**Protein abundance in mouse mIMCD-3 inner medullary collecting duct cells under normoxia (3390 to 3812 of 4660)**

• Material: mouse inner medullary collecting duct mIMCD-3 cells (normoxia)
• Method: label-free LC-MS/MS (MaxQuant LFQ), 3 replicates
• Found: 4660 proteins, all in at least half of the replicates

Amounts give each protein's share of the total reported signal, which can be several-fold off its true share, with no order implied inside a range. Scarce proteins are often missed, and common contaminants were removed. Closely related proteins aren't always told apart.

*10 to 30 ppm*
• Aamp – Angio-associated migratory cell protein [Q3TJ22]
• Abcf3 – ATP-binding cassette sub-family F member 3 [Q8K268]
• Abhd14b – Putative protein-lysine deacylase ABHD14B [Q8VCR7]
• Acad10 – Acyl-CoA dehydrogenase family member 10 [Q8K370]
• Acbd5 – Acyl-CoA-binding domain-containing protein 5 [Q5XG73]
• Acd – Adrenocortical dysplasia protein [Q5EE38]
• Aco1 – Cytoplasmic aconitate hydratase [P28271]
• Acox3 – Peroxisomal acyl-coenzyme A oxidase 3 [Q9EPL9]
• Adam10 – Disintegrin and metalloproteinase domain-containing protein 10 [O35598]
• Adnp2 – Activity-dependent neuroprotector homeobox protein 2 [Q8CHC8]
• Ado – 2-aminoethanethiol dioxygenase [Q6PDY2]
• Agap1 – Arf-GAP with GTPase, ANK repeat and PH domain-containing protein 1 [Q8BXK8]
• Agpat3 – 1-acyl-sn-glycerol-3-phosphate acyltransferase gamma [Q9D517]
• Aldh1a2 – Retinal dehydrogenase 2 [Q62148]
• Alg1 – Chitobiosyldiphosphodolichol beta-mannosyltransferase [Q921Q3]
• Angel2 – Protein angel homolog 2 [Q8K1C0]
• Ankrd44 – Serine/threonine-protein phosphatase 6 regulatory ankyrin repeat subunit B [B2RXR6]
• Ankzf1 – tRNA endonuclease ANKZF1 [Q80UU1]
• Apoo – MICOS complex subunit Mic26 [Q9DCZ4]
• Arb2a – Cotranscriptional regulator ARB2A [Q3TNH5]
• Arfgap3 – ADP-ribosylation factor GTPase-activating protein 3 [Q9D8S3]
• Arfgef2 – Brefeldin A-inhibited guanine nucleotide-exchange protein 2 [A2A5R2]
• Arhgap11a – Rho GTPase-activating protein 11A [Q80Y19]
• Arhgap35 – Rho GTPase-activating protein 35 [Q91YM2]
• Arhgap5 – Rho GTPase-activating protein 5 [P97393]
• Arhgef11 – Rho guanine nucleotide exchange factor 11 [Q68FM7]
• Arhgef16 – Rho guanine nucleotide exchange factor 16 [Q3U5C8]
• Armc8 – Armadillo repeat-containing protein 8 [Q9DBR3]
• Arnt – Aryl hydrocarbon receptor nuclear translocator [P53762]
• Arrb2 – Beta-arrestin-2 [Q91YI4]
• Asph – Aspartyl/asparaginyl beta-hydroxylase [Q8BSY0]
• Atad5 – ATPase family AAA domain-containing protein 5 [Q4QY64]
• Ate1 – Arginyl-tRNA--protein transferase 1 [Q9Z2A5]
• Atf1 – Cyclic AMP-dependent transcription factor ATF-1 [P81269]
• Atg16l1 – Autophagy-related protein 16-1 [Q8C0J2]
• Atg7 – Ubiquitin-like modifier-activating enzyme ATG7 [Q9D906]
• Atp5mf – ATP synthase F(0) complex subunit f, mitochondrial [P56135]
• Axl – Tyrosine-protein kinase receptor UFO [Q00993]
• Bad – Bcl2-associated agonist of cell death [Q61337]
• Bag3 – BAG family molecular chaperone regulator 3 [Q9JLV1]
• Baiap2l1 – BAR/IMD domain-containing adapter protein 2-like 1 [Q9DBJ3]
• Bard1 – BRCA1-associated RING domain protein 1 [O70445]
• Baz2a – Bromodomain adjacent to zinc finger domain protein 2A [Q91YE5]
• Bcas3 – BCAS3 microtubule associated cell migration factor [Q8CCN5]
• Bcl2l1 – Bcl-2-like protein 1 [Q64373]
• Birc5 – Baculoviral IAP repeat-containing protein 5 [O70201]
• Bnip1 – Vesicle transport protein SEC20 [Q6QD59]
• Bola2 – BolA-like protein 2 [Q8BGS2]
• Brat1 – Integrator complex assembly factor BRAT1 [Q8C3R1]
• Bst1 – ADP-ribosyl cyclase/cyclic ADP-ribose hydrolase 2 [Q64277]
• Carnmt1 – Carnosine N-methyltransferase [Q80UY1]
• Cask – Peripheral plasma membrane protein CASK [O70589]
• Cc2d1b – Coiled-coil and C2 domain-containing protein 1B [Q8BRN9]
• Ccdc9 – Coiled-coil domain-containing protein 9 [Q8VC31]
• Ccdc93 – Coiled-coil domain-containing protein 93 [Q7TQK5]
• Ccs – Copper chaperone for superoxide dismutase [Q9WU84]
• Cd109 – CD109 antigen [Q8R422]
• Cda – Cytidine deaminase [P56389]
• Cdc27 – Cell division cycle protein 27 homolog [A2A6Q5]
• Cdca3 – Cell division cycle-associated protein 3 [Q99M54]
• Cdh16 – Cadherin-16 [O88338]
• Cdk13 – Cyclin-dependent kinase 13 [Q69ZA1]
• Cdk5rap3 – CDK5 regulatory subunit-associated protein 3 [Q99LM2]
• Cdk6 – Cyclin-dependent kinase 6 [Q64261]
• Cdkn2aipnl – CDKN2AIP N-terminal-like protein [Q9D211]
• Cdt1 – DNA replication factor Cdt1 [Q8R4E9]
• Celsr2 – Cadherin EGF LAG seven-pass G-type receptor 2 [Q9R0M0]
• Cenpt – Centromere protein T [Q3TJM4]
• Cept1 – Choline/ethanolaminephosphotransferase 1 [Q8BGS7]
• Cfap20 – Cilia- and flagella-associated protein 20 [Q8BTU1]
• Cfap36 – Cilia- and flagella-associated protein 36 [Q8C6E0]
• Chd1l – Chromodomain-helicase-DNA-binding protein 1-like [Q9CXF7]
• Chmp2a – Charged multivesicular body protein 2a [Q9DB34]
• Clasp2 – CLIP-associating protein 2 [Q8BRT1]
• Cldn3 – Claudin-3 [Q9Z0G9]
• Clmn – Calmin [Q8C5W0]
• Cmc2 – COX assembly mitochondrial protein 2 homolog [Q8K199]
• Cog1 – Conserved oligomeric Golgi complex subunit 1 [Q9Z160]
• Cog2 – Conserved oligomeric Golgi complex subunit 2 [Q921L5]
• Cog3 – Conserved oligomeric Golgi complex subunit 3 [Q8CI04]
• Cog7 – Conserved oligomeric Golgi complex subunit 7 [Q3UM29]
• Commd2 – COMM domain-containing protein 2 [Q8BXC6]
• Commd6 – COMM domain-containing protein 6 [Q3V4B5]
• Commd9 – COMM domain-containing protein 9 [Q8K2Q0]
• Cox7a2l – Cytochrome c oxidase subunit 7A2-like, mitochondrial [Q61387]
• Crat – Carnitine O-acetyltransferase [P47934]
• Csk – Tyrosine-protein kinase CSK [P41241]
• Ctsl – Procathepsin L [P06797]
• Cyp51a1 – Lanosterol 14-alpha demethylase [Q8K0C4]
• Dbi – Acyl-CoA-binding protein [P31786]
• Dcaf1 – DDB1- and CUL4-associated factor 1 [Q80TR8]
• Dctpp1 – dCTP pyrophosphatase 1 [Q9QY93]
• Ddrgk1 – DDRGK domain-containing protein 1 [Q80WW9]
• Ddx55 – ATP-dependent RNA helicase DDX55 [Q6ZPL9]
• Derl2 – Derlin-2 [Q8BNI4]
• Dhx40 – Probable ATP-dependent RNA helicase DHX40 [Q6PE54]
• Dnajb12 – DnaJ homolog subfamily B member 12 [Q9QYI4]
• Dnajc17 – DnaJ homolog subfamily C member 17 [Q91WT4]
• Dnmt3a – DNA (cytosine-5)-methyltransferase 3A [O88508]
• Dnttip1 – Deoxynucleotidyltransferase terminal-interacting protein 1 [Q99LB0]
• Dpp7 – Dipeptidyl peptidase 2 [Q9ET22]
• Drap1 – Dr1-associated corepressor [Q9D6N5]
• Dtl – Denticleless protein homolog [Q3TLR7]
• Dyrk1a – Dual specificity tyrosine-phosphorylation-regulated kinase 1A [Q61214]
• Eapp – E2F-associated phosphoprotein [Q5BU09]
• Eif4e2 – Eukaryotic translation initiation factor 4E type 2 [Q8BMB3]
• Eif4enif1 – Eukaryotic translation initiation factor 4E transporter [Q9EST3]
• Emb – Embigin [P21995]
• Eogt – EGF domain-specific O-linked N-acetylglucosamine transferase [Q8BYW9]
• Eps15 – Epidermal growth factor receptor substrate 15 [P42567]
• Espl1 – Separin [P60330]
• Esrp1 – Epithelial splicing regulatory protein 1 [Q3US41]
• Ess2 – Splicing factor ESS-2 homolog [O70279]
• Exoc2 – Exocyst complex component 2 [Q9D4H1]
• F3 – Tissue factor [P20352]
• Fam107b – Protein FAM107B [Q3TGF2]
• Fam177a1 – Protein FAM177A1 [Q8BR63]
• Fam98a – Protein FAM98A [Q3TJZ6]
• Fanci – Fanconi anemia group I protein homolog [Q8K368]
• Fbxo30 – F-box only protein 30 [Q8BJL1]
• Fbxo38 – F-box only protein 38 [Q8BMI0]
• Fcf1 – rRNA-processing protein FCF1 homolog [Q9CTH6]
• Fhod1 – FH1/FH2 domain-containing protein 1 [Q6P9Q4]
• Filip1l – Filamin A-interacting protein 1-like [Q6P6L0]
• Fkbp15 – FK506-binding protein 15 [Q6P9Q6]
• Fnta – Protein farnesyltransferase/geranylgeranyltransferase type-1 subunit alpha [Q61239]
• Fntb – Protein farnesyltransferase subunit beta [Q8K2I1]
• Fra10ac1 – Protein FRA10AC1 homolog [Q8BP78]
• Fsaf1 – 40S small subunit processome assembly factor 1 [Q8CIL4]
• Gabpa – GA-binding protein alpha chain [Q00422]
• Galk2 – N-acetylgalactosamine kinase [Q68FH4]
• Gatc – Glutamyl-tRNA(Gln) amidotransferase subunit C, mitochondrial [Q8CBY0]
• Gemin4 – Gem (Nuclear organelle) associated protein 4 [Q6P6L6]
• Gfer – FAD-linked sulfhydryl oxidase ALR [P56213]
• Ghdc – GH3 domain-containing protein [Q99J23]
• Gins3 – DNA replication complex GINS protein PSF3 [Q9CY94]
• Glb1 – Beta-galactosidase [P23780]
• Glmn – Glomulin [Q8BZM1]
• Golph3 – Golgi phosphoprotein 3 [Q9CRA5]
• Gosr2 – Golgi SNAP receptor complex member 2 [O35166]
• Gpd1l – Glycerol-3-phosphate dehydrogenase 1-like protein [Q3ULJ0]
• Gprc5c – G-protein coupled receptor family C group 5 member C [Q8K3J9]
• Grcc10 – Protein C10 [O35127]
• Gripap1 – GRIP1-associated protein 1 [Q8VD04]
• Grk2 – Beta-adrenergic receptor kinase 1 [Q99MK8]
• Gsk3a – Glycogen synthase kinase-3 alpha [Q2NL51]
• Gstm2/Gstm7/Gstm4 – Glutathione S-transferase Mu 2 [P15626]
• Gstm5 – Glutathione S-transferase Mu 5 [P48774]
• Gtpbp10 – GTP-binding protein 10 [Q8K013]
• Gtpbp6 – Putative GTP-binding protein 6 [Q3U6U5]
• Guk1 – Guanylate kinase [Q64520]
• H2ac21 – Histone H2A type 2-B [Q64522]
• Hacd2 – Very-long-chain (3R)-3-hydroxyacyl-CoA dehydratase 2 [Q9D3B1]
• Hacd3 – Very-long-chain (3R)-3-hydroxyacyl-CoA dehydratase 3 [Q8K2C9]
• Haus1 – HAUS augmin-like complex subunit 1 [Q8BHX1]
• Haus3 – HAUS augmin-like complex subunit 3 [Q8QZX2]
• Haus5 – HAUS augmin-like complex subunit 5 [Q9D786]
• Hccs – Holocytochrome c-type synthase [P53702]
• Hcfc2 – Host cell factor 2 [Q9D968]
• Hdhd2 – Haloacid dehalogenase-like hydrolase domain-containing protein 2 [Q3UGR5]
• Hltf – Helicase-like transcription factor [Q6PCN7]
• Hs1bp3 – HCLS1-binding protein 3 [Q3TC93]
• Hsd17b8 – (3R)-3-hydroxyacyl-CoA dehydrogenase [P50171]
• Hspa13 – Heat shock 70 kDa protein 13 [Q8BM72]
• Ifi35 – Interferon-induced 35 kDa protein homolog [Q9D8C4]
• Insr – Insulin receptor [P15208]
• Ipo8 – Importin-8 [Q7TMY7]
• Isg20l2 – Interferon-stimulated 20 kDa exonuclease-like 2 [Q3U1G5]
• Isoc2a – Isochorismatase domain-containing protein 2A [P85094]
• Itsn1 – Intersectin-1 [Q9Z0R4]
• Ivns1abp – Influenza virus NS1A-binding protein homolog [Q920Q8]
• Kdm4a – Lysine-specific demethylase 4A [Q8BW72]
• Kif14 – Kinesin-like protein KIF14 [L0N7N1]
• Kif1c – Kinesin-like protein KIF1C [O35071]
• Klc3 – Kinesin light chain 3 [Q91W40]
• Klhl22 – Kelch-like protein 22 [Q99JN2]
• Kmt2a – Histone-lysine N-methyltransferase 2A [P55200]
• Kri1 – Protein KRI1 homolog [Q8VDQ9]
• Kyat3 – Kynurenine--oxoglutarate transaminase 3 [Q71RI9]
• Lage3 – EKC/KEOPS complex subunit Lage3 [Q9CR70]
• Lancl2 – LanC-like protein 2 [Q9JJK2]
• Ldah – Lipid droplet-associated hydrolase [Q8BVA5]
• Ldlr – Low-density lipoprotein receptor [P35951]
• Lemd2 – LEM domain-containing protein 2 [Q6DVA0]
• Leng8 – Leukocyte receptor cluster member 8 homolog [Q8CBY3]
• Llph – Protein LLP homolog [Q9D945]
• Lmo7 – LIM domain only 7 [E9PYI7]
• Loxl4 – Lysyl oxidase homolog 4 [Q924C6]
• Lrrc8a – Volume-regulated anion channel subunit LRRC8A [Q80WG5]
• Maea – E3 ubiquitin-protein transferase MAEA [Q4VC33]
• Magi3 – Membrane-associated guanylate kinase, WW and PDZ domain-containing protein 3 [Q9EQJ9]
• Map1lc3b – Microtubule-associated protein 1 light chain 3 beta [Q9CQV6]
• Marchf5 – E3 ubiquitin-protein ligase MARCHF5 [Q3KNM2]
• Max – Protein max [P28574]
• Mecp2 – Methyl-CpG-binding protein 2 [Q9Z2D6]
• Med14 – Mediator of RNA polymerase II transcription subunit 14 [A2ABV5]
• Med17 – Mediator of RNA polymerase II transcription subunit 17 [Q8VCD5]
• Med20 – Mediator of RNA polymerase II transcription subunit 20 [Q9R0X0]
• Med23 – Mediator of RNA polymerase II transcription subunit 23 [Q80YQ2]
• Med24 – Mediator of RNA polymerase II transcription subunit 24 [Q99K74]
• Med25 – Mediator of RNA polymerase II transcription subunit 25 [Q8VCB2]
• Mettl1 – tRNA (guanine-N(7)-)-methyltransferase [Q9Z120]
• Mettl13 – eEF1A lysine and N-terminal methyltransferase [Q91YR5]
• Mettl3 – N(6)-adenosine-methyltransferase catalytic subunit METTL3 [Q8C3P7]
• Mex3a – Mex3 RNA binding family member A [G3UYU0]
• Micu2 – Calcium uptake protein 2, mitochondrial [Q8CD10]
• Mkln1 – Muskelin [O89050]
• Mob1a – MOB kinase activator 1A [Q921Y0]
• Morc3 – MORC family CW-type zinc finger protein 3 [F7BJB9]
• Mpp1 – 55 kDa erythrocyte membrane protein [P70290]
• Mpp2 – MAGUK p55 subfamily member 2 [Q9WV34]
• Mrpl10 – Large ribosomal subunit protein uL10m [Q3TBW2]
• Mrpl17 – Large ribosomal subunit protein bL17m [Q9D8P4]
• Mrpl52 – Large ribosomal subunit protein mL52 [Q9D0Y8]
• Mrpl55 – Large ribosomal subunit protein mL55 [Q9CZ83]
• Mrps18c – Small ribosomal subunit protein bS18m [Q8R2L5]
• Mrps33 – Small ribosomal subunit protein mS33 [Q9D2R8]
• Msh3 – DNA mismatch repair protein Msh3 [P13705]
• Mt2 – Metallothionein-2 [P02798]
• Mtif2 – Translation initiation factor IF-2, mitochondrial [Q91YJ5]
• Mtmr10 – Myotubularin-related protein 10 [Q7TPM9]
• Mtr – Methionine synthase [A6H5Y3]
• Naa30 – N-alpha-acetyltransferase 30 [Q8CES0]
• Naa38 – N-alpha-acetyltransferase 38, NatC auxiliary subunit [Q9D2U5]
• Ncapg2 – Condensin-2 complex subunit G2 [Q6DFV1]
• Ncor2 – Nuclear receptor corepressor 2 [Q9WU42]
• Ndrg3 – Protein NDRG3 [Q9QYF9]
• Ndufb1 – NADH dehydrogenase [ubiquinone] 1 beta subcomplex subunit 1 [P0DN34]
• Nemp1 – Nuclear envelope integral membrane protein 1 [Q6ZQE4]
• Nenf – Neudesin [Q9CQ45]
• Nfix – Nuclear factor 1 X-type [P70257]
• Nfyc – Nuclear transcription factor Y subunit gamma [P70353]
• Nit2 – Omega-amidase NIT2 [Q9JHW2]
• Nkrf – NF-kappa-B-repressing factor [Q8BY02]
• Nktr – NK-tumor recognition protein [P30415]
• Nme4 – Nucleoside diphosphate kinase, mitochondrial [Q9WV84]
• Nme7 – Nucleoside diphosphate kinase homolog 7 [Q9QXL8]
• Nptn – Neuroplastin [P97300]
• Nrm – Nurim [Q8VC65]
• Nsmce2 – E3 SUMO-protein ligase NSE2 [Q91VT1]
• Nsmce3 – Non-structural maintenance of chromosomes element 3 homolog [Q9CPR8]
• Nubpl – Iron-sulfur cluster transfer protein NUBPL [Q9CWD8]
• Nudt14 – Uridine diphosphate glucose pyrophosphatase NUDT14 [Q9D142]
• Nudt9 – ADP-ribose pyrophosphatase, mitochondrial [Q8BVU5]
• Obsl1 – Obscurin-like protein 1 [D3YYU8]
• Odr4 – Protein odr-4 homolog [Q4PJX1]
• Orc1 – Origin recognition complex subunit 1 [Q9Z1N2]
• Orc5 – Origin recognition complex subunit 5 [Q9WUV0]
• Otud6b – Deubiquitinase OTUD6B [Q8K2H2]
• Oxa1l – Mitochondrial inner membrane protein OXA1L [Q8BGA9]
• Oxnad1 – Oxidoreductase NAD-binding domain-containing protein 1 [Q8VE38]
• Oxr1 – Oxidation resistance protein 1 [Q4KMM3]
• Paip1 – Polyadenylate-binding protein-interacting protein 1 [Q8VE62]
• Parp9 – Protein mono-ADP-ribosyltransferase PARP9 [Q8CAS9]
• Pask – PAS domain-containing serine/threonine-protein kinase [Q8CEE6]
• Patj – InaD-like protein [Q63ZW7]
• Patl1 – Protein PAT1 homolog 1 [Q3TC46]
• Paxip1 – PAX-interacting protein 1 [Q6NZQ4]
• Pcyox1l – Prenylcysteine oxidase 1-like [Q8C7K6]
• Pdzd8 – PDZ domain-containing protein 8 [B9EJ80]
• Pea15 – Astrocytic phosphoprotein PEA-15 [Q62048]
• Pex3 – Peroxisomal biogenesis factor 3 [Q9QXY9]
• Pfn2 – Profilin-2 [Q9JJV2]
• Phax – Phosphorylated adapter RNA export protein [Q9JJT9]
• Pimreg – Protein PIMREG [Q8BFY7]
• Pinx1 – PIN2/TERF1-interacting telomerase inhibitor 1 [Q9CZX5]
• Pla2g12a – Group XIIA secretory phospholipase A2 [Q9EPR2]
• Pld1 – Phospholipase D1 [Q9Z280]
• Pld3 – 5'-3' exonuclease PLD3 [O35405]
• Plekha5 – Pleckstrin homology domain containing, family A member 5 [E9Q6H8]
• Plekhf1 – Pleckstrin homology domain-containing family F member 1 [Q3TB82]
• Pls1 – Plastin-1 [Q3V0K9]
• Pnpla6 – Patatin-like phospholipase domain-containing protein 6 [Q3TRM4]
• Pnpo – Pyridoxine-5'-phosphate oxidase [Q91XF0]
• Poglut1 – Protein O-glucosyltransferase 1 [Q8BYB9]
• Poglut3 – Protein O-glucosyltransferase 3 [G5E897]
• Pold3 – DNA polymerase delta subunit 3 [Q9EQ28]
• Polr1h – DNA-directed RNA polymerase I subunit RPA12 [Q791N7]
• Polr2d – DNA-directed RNA polymerase II subunit RPB4 [Q9D7M8]
• Ppp2r5e – Serine/threonine-protein phosphatase 2A 56 kDa regulatory subunit epsilon isoform [Q61151]
• Prepl – Prolyl endopeptidase-like [Q8C167]
• Prkag1 – 5'-AMP-activated protein kinase subunit gamma-1 [O54950]
• Prmt7 – Protein arginine N-methyltransferase 7 [Q922X9]
• Prxl2a – Peroxiredoxin-like 2A [Q9CYH2]
• Psd3 – PH and SEC7 domain-containing protein 3 [Q2PFD7]
• Psmf1 – Proteasome inhibitor PI31 subunit [Q8BHL8]
• Ptprj – Receptor-type tyrosine-protein phosphatase eta [Q64455]
• Q3U6N9 – UPF0488 protein C8orf33 homolog
• Qrsl1 – Glutamyl-tRNA(Gln) amidotransferase subunit A, mitochondrial [Q9CZN8]
• Qsox2 – Sulfhydryl oxidase 2 [Q3TMX7]
• Qtrt2 – Queuine tRNA-ribosyltransferase accessory subunit 2 [B8ZXI1]
• Rab13 – Ras-related protein Rab-13 [Q9DD03]
• Rab31 – Ras-related protein Rab-31 [Q921E2]
• Rabl3 – Rab-like protein 3 [Q9D4V7]
• Raet1e/Raet1c – Retinoic acid early-inducible protein 1-epsilon [Q9CZQ6]
• Rap2b – Ras-related protein Rap-2b [P61226]
• Rasa1 – Ras GTPase-activating protein 1 [E9PYG6]
• Rbm33 – RNA-binding protein 33 [Q9CXK9]
• Rcor1 – REST corepressor 1 [Q8CFE3]
• Rell1 – RELT-like protein 1 [Q8K2J7]
• Rheb – GTP-binding protein Rheb [Q921J2]
• Rhob – Rho-related GTP-binding protein RhoB [P62746]
• Riok1 – Serine/threonine-protein kinase RIO1 [Q922Q2]
• Rmdn3 – Regulator of microtubule dynamics protein 3 [Q3UJU9]
• Rnf7 – RING-box protein 2 [Q9WTZ1]
• Rock1 – Rho-associated protein kinase 1 [P70335]
• Rpe – Ribulose-phosphate 3-epimerase [Q8VEE0]
• Rpp25l – Ribonuclease P protein subunit p25-like protein [Q99JH1]
• Rpp38 – Ribonuclease P protein subunit p38 [Q80UU2]
• Rps6ka1 – Ribosomal protein S6 kinase alpha-1 [P18653]
• Rybp – RING1 and YY1-binding protein [Q8CCI5]
• Sap30 – Histone deacetylase complex subunit SAP30 [O88574]
• Sar1b – Small COPII coat GTPase SAR1B [Q9CQC9]
• Scaf1 – Splicing factor, arginine/serine-rich 19 [Q5U4C3]
• Scamp4 – Secretory carrier-associated membrane protein 4 [Q9JKV5]
• Sco2 – Protein SCO2 homolog, mitochondrial [Q8VCL2]
• Scoc – Short coiled-coil protein [Q78YZ6]
• Sdad1 – Protein SDA1 homolog [Q80UZ2]
• Sec24a – Protein transport protein Sec24A [Q3U2P1]
• Septin5 – Septin-5 [Q9Z2Q6]
• Shc1 – SHC-transforming protein 1 [P98083]
• Shroom3 – Protein Shroom3 [Q9QXN0]
• Shroom4 – Protein Shroom4 [Q1W617]
• Sipa1l3 – Signal-induced proliferation-associated 1-like protein 3 [G3X9J0]
• Skic2 – Superkiller complex protein 2 [Q6NZR5]
• Slc12a9 – Solute carrier family 12 member 9 [Q99MR3]
• Slc1a5 – Neutral amino acid transporter B(0) [P51912]
• Slc20a2 – Sodium-dependent phosphate transporter 2 [Q80UP8]
• Slc39a7 – Zinc transporter SLC39A7 [Q31125]
• Slc7a6os – Probable RNA polymerase II nuclear localization protein SLC7A6OS [Q7TPE5]
• Slc9a1 – Sodium/hydrogen exchanger 1 [Q61165]
• Slmap – Sarcolemmal membrane-associated protein [Q3URD3]
• Smad4 – Mothers against decapentaplegic homolog 4 [P97471]
• Smim20 – Small integral membrane protein 20 [D3Z7Q2]
• Sms – Spermine synthase [P97355]
• Snap29 – Synaptosomal-associated protein 29 [Q9ERB0]
• Snx15 – Sorting nexin-15 [Q91WE1]
• Snx7 – Sorting nexin-7 [Q9CY18]
• Spc24 – Kinetochore protein Spc24 [Q9D083]
• Spcs3 – Signal peptidase complex subunit 3 [Q6ZWQ7]
• Spout1 – 28S rRNA (uridine-N(3))-methyltransferase [Q3UHX9]
• Srek1 – Splicing regulatory glutamine/lysine-rich protein 1 [Q8BZX4]
• Srgap2 – SLIT-ROBO Rho GTPase-activating protein 2 [Q91Z67]
• Stam – Signal transducing adapter molecule 1 [P70297]
• Stbd1 – Starch-binding domain-containing protein 1 [Q8C7E7]
• Steap1 – STEAP1 protein [Q9CWR7]
• Steap2 – Metalloreductase STEAP2 [Q8BWB6]
• Stim1 – Stromal interaction molecule 1 [P70302]
• Stim2 – Stromal interaction molecule 2 [P83093]
• Stt3b – Dolichyl-diphosphooligosaccharide--protein glycosyltransferase subunit STT3B [Q3TDQ1]
• Swi5 – DNA repair protein SWI5 homolog [Q8K3D3]
• Synpo – Synaptopodin [Q8CC35]
• Tacc1 – Transforming acidic coiled-coil-containing protein 1 [Q6Y685]
• Taf6 – Transcription initiation factor TFIID subunit 6 [Q62311]
• Tax1bp3 – Tax1-binding protein 3 [Q9DBG9]
• Tbc1d17 – TBC1 domain family member 17 [Q8BYH7]
• Tbcc – Tubulin-specific chaperone C [Q8VCN9]
• Tbk1 – Serine/threonine-protein kinase TBK1 [Q9WUN2]
• Tbl1xr1 – F-box-like/WD repeat-containing protein TBL1XR1 [Q8BHJ5]
• Tcf20 – Transcription factor 20 [Q9EPQ8]
• Tcf25 – Ribosome quality control complex subunit TCF25 [Q8R3L2]
• Tcirg1 – V-type proton ATPase subunit a [Q9JHF5]
• Tia1 – Cytotoxic granule associated RNA binding protein TIA1 [P52912]
• Tlk2 – Serine/threonine-protein kinase tousled-like 2 [O55047]
• Tmco1 – Calcium load-activated calcium channel [Q921L3]
• Tmem63a – Mechanosensitive cation channel TMEM63A [Q91YT8]
• Tmlhe – Trimethyllysine dioxygenase, mitochondrial [Q91ZE0]
• Tmt1a – Methyltransferase like 7A1 [Q8C6B0]
• Tmx2 – Thioredoxin-related transmembrane protein 2 [Q9D710]
• Tnip1 – TNFAIP3-interacting protein 1 [Q9WUU8]
• Tnpo2 – Transportin-2 [Q99LG2]
• Tnrc6b – Trinucleotide repeat-containing gene 6B protein [Q8BKI2]
• Toe1 – Target of EGR1 protein 1 [Q9D2E2]
• Tor1a – Torsin-1A [Q9ER39]
• Tp53bp2 – Apoptosis-stimulating of p53 protein 2 [Q8CG79]
• Trabd – TraB domain-containing protein [Q99JY4]
• Trpv4 – Transient receptor potential cation channel subfamily V member 4 [Q9EPK8]
• Tsen34 – tRNA-splicing endonuclease subunit Sen34 [Q8BMZ5]
• Ttc33 – Tetratricopeptide repeat protein 33 [Q9D6K7]
• Txndc9 – Thioredoxin domain-containing protein 9 [Q9CQ79]
• Uap1 – UDP-N-acetylhexosamine pyrophosphorylase [Q91YN5]
• Ube2q1 – Ubiquitin-conjugating enzyme E2 Q1 [Q7TSS2]
• Ube3c – Ubiquitin-protein ligase E3C [Q80U95]
• Ube4b – Ubiquitin conjugation factor E4 B [Q9ES00]
• Ublcp1 – Ubiquitin-like domain-containing CTD phosphatase 1 [Q8BGR9]
• Ubr7 – Putative E3 ubiquitin-protein ligase UBR7 [Q8BU04]
• Uckl1 – Uridine-cytidine kinase-like 1 [Q91YL3]
• Ufc1 – Ubiquitin-fold modifier-conjugating enzyme 1 [Q9CR09]
• Unc119 – Protein unc-119 homolog A [Q9Z2R6]
• Unc13d – Protein unc-13 homolog D [B2RUP2]
• Urb2 – URB2 ribosome biogenesis 2 homolog (S. cerevisiae) [E9Q7L1]
• Usp3 – Ubiquitin carboxyl-terminal hydrolase 3 [Q91W36]
• Usp30 – Ubiquitin carboxyl-terminal hydrolase 30 [Q3UN04]
• Usp36 – Ubiquitin carboxyl-terminal hydrolase 36 [B1AQJ2]
• Utp25 – U3 small nucleolar RNA-associated protein 25 homolog [Q8BTT6]
• Vezf1 – Vascular endothelial zinc finger 1 [Q5SXC4]
• Vldlr – Very low-density lipoprotein receptor [P98156]
• Vps26c – Vacuolar protein sorting-associated protein 26C [O35075]
• Vps37c – Vacuolar protein sorting-associated protein 37C [Q8R105]
• Vps51 – Vacuolar protein sorting-associated protein 51 homolog [Q3UVL4]
• Vsig10 – V-set and immunoglobulin domain-containing protein 10 [D3YX43]
• Wbp4 – WW domain-binding protein 4 [Q61048]
• Wfs1 – Wolframin [P56695]
• Wwtr1 – WW domain-containing transcription regulator protein 1 [Q9EPK5]
• Xirp2 – Xin actin-binding repeat-containing protein 2 [Q4U4S6]
• Yipf5 – Protein YIPF5 [Q9EQQ2]
• Ypel5 – Protein yippee-like 5 [P62700]
• Ythdf1 – YTH domain-containing family protein 1 [P59326]
• Zc3h13 – Zinc finger CCCH domain-containing protein 13 [E9Q784]
• Zdhhc5 – Palmitoyltransferase ZDHHC5 [Q8VDZ4]
• Zfp384 – Zinc finger protein 384 [E9QAR6]
• Zfp644 – Zinc finger protein 644 [E9Q624]
• Zfx – Zinc finger X-chromosomal protein [P17012]
• Zkscan1 – Zinc finger protein with KRAB and SCAN domains 1 [Q8BGS3]
• Zmat2 – Zinc finger matrin-type protein 2 [Q9CPW7]
• Zmynd11 – Zinc finger MYND domain-containing protein 11 [Q8R5C8]
• Znf106 – Zinc finger protein 106 [O88466]
• Znf346 – Zinc finger protein 346 [Q9R0B7]
• Znf385a – Zinc finger protein 385A [Q8VD12]
• Znf428 – Zinc finger protein 428 [Q8C1M2]
• Znf593 – Zinc finger protein 593 [Q9DB42]
• Znf598 – E3 ubiquitin-protein ligase ZNF598 [Q80YR4]
• Zng1 – Zinc-regulated GTPase metalloprotein activator 1 [Q8VEH6]